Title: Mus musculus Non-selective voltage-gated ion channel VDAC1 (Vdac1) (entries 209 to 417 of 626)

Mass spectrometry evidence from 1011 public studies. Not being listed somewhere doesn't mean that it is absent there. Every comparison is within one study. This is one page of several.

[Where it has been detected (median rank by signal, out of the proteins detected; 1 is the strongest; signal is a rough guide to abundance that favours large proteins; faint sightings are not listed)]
* granulosa cells [rank 200 of 3200 (1 study)]
* intestinal crypt (Paneth cell-enriched) [rank 110 of 1000 (1 study)]
* pancreatic beta cells [rank 180 of 2700 (2 studies, 110 to 260)]
* type II pneumocytes [rank 140 of 1600 (1 study)]
* bone marrow-derived dendritic cells (Mus musculus with Murine coronavirus) [rank 180 of 2600 (1 study)]
* sciatic nerve [rank 260 of 5500 (6 studies, 210 to 1500)]
* LSK hematopoietic stem and progenitor cells [rank 140 of 1500 (1 study)]
* calvaria [rank 240 of 4600 (1 study)]
* pelvis [rank 280 of 6100 (1 study)]
* plantaris muscle [rank 63 of 300 (1 study)]
* intestinal villus [rank 120 of 1000 (1 study)]
* lung [rank 260 of 5000 (22 studies, middle half 190 to 500)]
* CGR8 cells [rank 280 of 6000 (1 study)]
* preosteoclasts [rank 280 of 5600 (1 study)]
* blastocyst [rank 240 of 4200 (5 studies, 87 to 560)]
* cortical projection neurons [rank 140 of 1400 (1 study)]
* immortalized macrophages [rank 220 of 3400 (2 studies, 170 to 260)]
* CD8+ T cells [rank 300 of 6500 (15 studies, middle half 260 to 450)]
* activated T cells [rank 180 of 2300 (1 study)]
* neural progenitor cells [rank 190 of 2400 (3 studies, 84 to 1600)]
* MEF cells [rank 280 of 5100 (1 study)]
* alveolar type 2 cells [rank 240 of 3700 (1 study)]
* colon absorptive progenitor cells [rank 160 of 1600 (1 study)]
* aorta [rank 210 of 2800 (6 studies, 130 to 470)]
* epididymal white adipose tissue [rank 280 of 4800 (5 studies, 140 to 430)]
* neural stem cells [rank 240 of 3600 (4 studies, 100 to 430)]
* E0771 cells [rank 310 of 6000 (1 study)]
* gonadal white adipose tissue [rank 130 of 1000 (1 study)]
* marginal zone B cells [rank 290 of 4900 (1 study)]
* preCFU-E bone marrow progenitors [rank 270 of 4400 (1 study)]
* cortical astrocytes [rank 260 of 3900 (2 studies, 55 to 460)]
* lung endothelial cells [rank 120 of 900 (1 study)]
* splenic marginal zone B cells [rank 290 of 4900 (1 study)]
* middle cerebral artery [rank 140 of 1100 (1 study)]
* skin [rank 220 of 2600 (4 studies, 130 to 330)]
* natural killer cells [rank 290 of 4600 (2 studies, 280 to 300)]
* colon tuft cells [rank 120 of 830 (1 study)]
* spleen B cells [rank 340 of 5900 (2 studies, 300 to 380)]
* anterior presomitic mesoderm [rank 380 of 7500 (1 study)]
* somites [rank 380 of 7500 (1 study)]
* Renca cells [rank 140 of 920 (1 study)]
* liver [rank 300 of 4500 (97 studies, middle half 220 to 400)]
* MutuDC cells [rank 360 of 6400 (1 study)]
* rod photoreceptors [rank 150 of 1100 (1 study)]
* abscess interface (Mus musculus with Staphylococcus aureus) [rank 220 of 2200 (1 study)]
* colon secretory progenitor cells [rank 160 of 1100 (1 study)]
* dorsal root ganglion macrophages [rank 200 of 1900 (1 study)]
* spleen [rank 370 of 6300 (12 studies, middle half 260 to 430)]
* Hoxb8 progenitor cells [rank 320 of 4800 (1 study)]
* colonic mucus [rank 180 of 1500 (1 study)]
* pre-B cells [rank 260 of 3000 (2 studies, 240 to 270)]
* colon crypt stem cells [rank 190 of 1600 (1 study)]
* Ba/F3 cells [rank 340 of 4900 (3 studies, 150 to 580)]
* J774A.1 cells [rank 280 of 3200 (2 studies, 200 to 350)]
* posterior presomitic mesoderm [rank 420 of 7400 (1 study)]
* iKras PDAC cells [rank 350 of 5100 (1 study)]
* EpH4 cells [rank 210 of 1800 (1 study)]
* preMegE bone marrow progenitors [rank 320 of 4200 (1 study)]
* bone marrow inflammatory monocytes [rank 400 of 6700 (1 study)]
* B cells [rank 380 of 6000 (3 studies, 300 to 460)]
* BV-2 cells [rank 380 of 6000 (5 studies, 170 to 610)]
* bone marrow-derived macrophages [rank 300 of 3600 (13 studies, middle half 170 to 370)]
* Th2 cells [rank 420 of 7200 (2 studies, 220 to 620)]
* activated B cells [rank 440 of 7800 (2 studies, 420 to 470)]
* TtT/GF cells [rank 220 of 2000 (1 study)]
* aortic arch [rank 210 of 1700 (3 studies, 100 to 940)]
* subcutaneous white adipose tissue [rank 400 of 6100 (3 studies, 380 to 430)]
* RAW264.7 cells [rank 320 of 3800 (6 studies, 72 to 770)]
* cornea [rank 160 of 1000 (2 studies, 160 to 170)]
* CLU177 cells [rank 330 of 4100 (1 study)]
* peritoneal mast cells [rank 360 of 4700 (1 study)]
* AML cells [rank 390 of 5600 (1 study)]
* neuroblastoma tumor [rank 480 of 8200 (2 studies, 200 to 760)]
* CT26 cells [rank 240 of 2100 (1 study)]
* naive CD8+ T cells [rank 360 of 4700 (2 studies, 280 to 450)]
* bone marrow [rank 270 of 2600 (5 studies, 190 to 420)]
* subcutaneous adipose tissue [rank 420 of 6200 (2 studies)]
* bEnd.3 cells [rank 390 of 5300 (2 studies, 350 to 440)]
* femur [rank 330 of 3700 (2 studies, 320 to 340)]
* ileum [rank 220 of 1600 (3 studies, 210 to 310)]
* gonadal adipose tissue [rank 450 of 6400 (1 study)]
* large intestine [rank 490 of 7300 (1 study)]
* back skin dermis [rank 250 of 1900 (1 study)]
* muscle stem cells [rank 440 of 5900 (2 studies, 330 to 550)]
* CD4+ T cells [rank 450 of 6100 (9 studies, middle half 310 to 610)]
* visceral adipose tissue [rank 460 of 6300 (2 studies, 390 to 530)]
* ear dermis [rank 270 of 2000 (1 study)]
* lung tumor-derived cells [rank 260 of 1800 (1 study)]
* monocytic MDSCs [rank 270 of 1900 (1 study)]
* carotid artery [rank 110 of 300 (1 study)]
* lung adenocarcinoma cells [rank 470 of 5500 (1 study)]
* liver endothelial cells [rank 410 of 4100 (1 study)]
* cornea (Mus musculus with Homo sapiens) [rank 180 of 830 (1 study)]
* MH22a cells [rank 520 of 6300 (1 study)]
* sperm [rank 420 of 4200 (3 studies, 160 to 640)]
* pancreas [rank 340 of 2700 (5 studies, 89 to 780)]
* bone marrow neutrophils [rank 410 of 3700 (4 studies, 380 to 620)]
* naive CD4+ T cells [rank 370 of 3100 (3 studies, 330 to 1100)]
* 2-cell embryo [rank 290 of 1800 (2 studies)]
* colon (Mus musculus with Citrobacter rodentium) [rank 470 of 4700 (1 study)]
* lacrimal gland [rank 260 of 1500 (1 study)]
* immortalized bone marrow-derived macrophages [rank 460 of 4400 (5 studies, 140 to 2000)]
* kidney abscess (Mus musculus with Staphylococcus aureus) [rank 320 of 2100 (1 study)]
* blood basophils [rank 430 of 3700 (1 study)]
* morula [rank 350 of 2400 (4 studies, 260 to 1200)]
* bone marrow-derived macrophages (Mus musculus with Mycobacterium avium) [rank 330 of 2100 (1 study)]
* peritoneal exudate cells [rank 490 of 4700 (1 study)]
* bone marrow stromal cells [rank 200 of 800 (1 study)]
* tear fluid [rank 270 of 1300 (2 studies, 210 to 320)]
* J774A.1 cells (Mus musculus with Mycobacterium smegmatis) [rank 160 of 430 (1 study)]
* trachea [rank 270 of 1300 (1 study)]
* blood myeloid cells [rank 600 of 6000 (1 study)]
* 8-cell embryo [rank 340 of 1900 (4 studies, 240 to 1200)]
* induced regulatory T cells [rank 490 of 3800 (1 study)]
* periodontal ligament [rank 180 of 500 (1 study)]
* leukemia stem cells [rank 620 of 6100 (2 studies, 310 to 930)]
* cecal contents (microbial community with Mus musculus) [rank 350 of 1800 (1 study)]
* bone marrow monocytes [rank 530 of 4100 (1 study)]
* ileum (Mus musculus with Schistosoma mansoni) [rank 270 of 1100 (1 study)]
* 4-cell embryo [rank 340 of 1700 (4 studies, 290 to 1600)]
* lens [rank 470 of 3100 (2 studies, 270 to 660)]
* spermatogonia [rank 650 of 5900 (2 studies, 580 to 730)]
* small mesenteric artery [rank 280 of 1100 (1 study)]
* Th17 cells [rank 580 of 4600 (2 studies, 78 to 1100)]
* RIL-175 cells [rank 380 of 1900 (1 study)]
* germinal vesicle oocytes [rank 540 of 3800 (2 studies, 400 to 680)]
* saliva [rank 470 of 2700 (1 study)]
* hepatocellular carcinoma tumor [rank 300 of 1100 (1 study)]
* intestinal dendritic cells [rank 220 of 580 (1 study)]
* full-grown oocytes [rank 530 of 3200 (2 studies, 490 to 570)]
* testis [rank 670 of 5200 (9 studies, middle half 380 to 720)]
* metaphase II oocytes [rank 380 of 1600 (1 study)]
* dendritic cells [rank 230 of 560 (1 study)]
* 1-cell embryo [rank 440 of 2000 (2 studies, 430 to 440)]
* N9 microglia [rank 820 of 6300 (1 study)]
* kidney medullary cells [rank 690 of 4200 (1 study)]
* mast cells [rank 860 of 6600 (1 study)]
* embryo [rank 810 of 5400 (2 studies, 170 to 1400)]
* splenic CD4+ T cells [rank 470 of 1700 (1 study)]
* liver sinusoidal endothelial cells [rank 940 of 6500 (1 study)]
* feces [rank 370 of 990 (1 study)]
* neocortex [rank 850 of 5100 (1 study)]
* oocytes [rank 650 of 2800 (6 studies, 240 to 2600)]
* cochlea [rank 450 of 1300 (1 study)]
* MPC3 cells [rank 640 of 2500 (1 study)]
* activated CD4+ T cells [rank 880 of 4600 (2 studies, 580 to 1200)]
* spleen T cells [rank 750 of 3300 (1 study)]
* round spermatids [rank 1100 of 6100 (2 studies, 670 to 1500)]
* mammary tumor cells [rank 810 of 2800 (2 studies, 160 to 1500)]
* spermatocytes [rank 1500 of 7000 (1 study)]
* midbrain [rank 1300 of 5100 (1 study)]
* BMA3.1A7 cells [rank 1500 of 5500 (1 study)]
* late 2-cell embryo [rank 1400 of 5200 (2 studies, 1300 to 1600)]
* lens fiber cells [rank 970 of 2300 (1 study)]
* oocytes and preimplantation embryos [rank 1100 of 2600 (1 study)]
* Paneth cells (Mus musculus with Salmonella enterica) [rank 1500 of 4600 (1 study)]
* MII oocytes [rank 1600 of 5200 (3 studies, 320 to 2100)]
* peripheral nerve [rank 1200 of 2900 (1 study)]
* cardiac endothelial cells [rank 1100 of 2100 (1 study)]
* Paneth cells [rank 1600 of 4600 (1 study)]
* late 1-cell embryo [rank 1700 of 5200 (2 studies, 1600 to 1800)]
* blood plasma [rank 1100 of 1700 (2 studies, 730 to 1500)]
* pancreatic ductal adenocarcinoma xenograft (Homo sapiens with Mus musculus) [rank 1700 of 2800 (1 study)]
* mammary xenograft tumor (Homo sapiens with Mus musculus) [rank 4500 of 8100 (1 study)]

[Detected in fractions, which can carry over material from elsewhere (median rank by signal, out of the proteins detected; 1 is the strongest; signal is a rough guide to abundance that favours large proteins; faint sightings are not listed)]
* kidney, integral membranes [rank 4 of 1700 (1 study)]
* prefrontal cortex, synaptic membranes [rank 7 of 3100 (1 study)]
* forebrain, integral membranes [rank 6 of 1900 (1 study)]
* hippocampus, autophagic vesicles [rank 6 of 1800 (1 study)]
* striatum, synaptosomes [rank 13 of 7800 (1 study)]
* hippocampus, P2 membrane fraction [rank 10 of 2900 (1 study)]
* frontal cortex, synaptosomes [rank 11 of 3000 (1 study)]
* skeletal muscle, integral membranes [rank 7 of 1100 (1 study)]
* heart, integral membranes [rank 7 of 1100 (1 study)]
* brain, synaptic vesicles [rank 12 of 3100 (1 study)]
* striatum, synaptic mitochondria [rank 7 of 1000 (1 study)]
* hippocampus, synaptosomes [rank 15 of 3100 (5 studies, 7 to 91)]
* heart, membranes [rank 18 of 3800 (2 studies, 13 to 22)]
* GT1-7 cells, light organelle pellet [rank 17 of 3500 (1 study)]
* GT1-7 cells, mitochondria [rank 18 of 3400 (1 study)]
* brain and spinal cord, myelin [rank 21 of 4400 (1 study)]
* striatum synaptosomes, synaptosomes [rank 16 of 2500 (1 study)]
* heart, decellularized extracellular matrix [rank 17 of 2600 (1 study)]
* B16-F10 cells, protein aggregates [rank 13 of 1400 (1 study)]
* retina, membranes [rank 20 of 2600 (2 studies, 2 to 37)]
* inferior colliculus, synaptosome-enriched P2 fraction [rank 28 of 4700 (1 study)]
* cerebellum, synaptic membranes [rank 23 of 3000 (1 study)]
* cerebral cortex, synaptosomes [rank 39 of 8100 (1 study)]
* synaptosomes [rank 22 of 2300 (2 studies)]
* spleen, integral membranes [rank 22 of 2200 (1 study)]
* striatum, synaptic membranes [rank 26 of 2700 (2 studies, 19 to 32)]
* cerebellar neurons, axons [rank 17 of 1100 (1 study)]
* brain, synaptoneurosomes [rank 35 of 4300 (1 study)]
* brain, mitochondria [rank 27 of 2400 (3 studies, 16 to 37)]
* kidney, extracted fraction [rank 28 of 2300 (1 study)]
* gastrocnemius muscle, soluble fraction [rank 39 of 4300 (1 study)]
* cerebral cortex, synaptic membranes [rank 20 of 1100 (1 study)]
* urinary bladder, integral membranes [rank 26 of 1800 (1 study)]
* hippocampus, synaptic membranes [rank 36 of 2900 (1 study)]
* brain, synaptosomes [rank 29 of 1800 (1 study)]
* heart, amyloid fibrils [rank 12 of 310 (1 study)]
* C2C12 cells, nucleus [rank 54 of 5800 (1 study)]
* kidney tubular epithelial cells, mitochondria [rank 28 of 1400 (1 study)]
* brain microvessels, microvascular fragments [rank 74 of 9100 (1 study)]
* retina photoreceptor segments, photoreceptor segments [rank 43 of 3000 (1 study)]
* skeletal muscle, mitochondria [rank 15 of 340 (3 studies, 8 to 26)]
* brain, amyloid plaques [rank 23 of 610 (1 study)]
* intestinal organoids, mitochondria [rank 50 of 2700 (1 study)]
* cortical neurons, axons [rank 33 of 1100 (1 study)]
* intestine, integral membranes [rank 44 of 1900 (1 study)]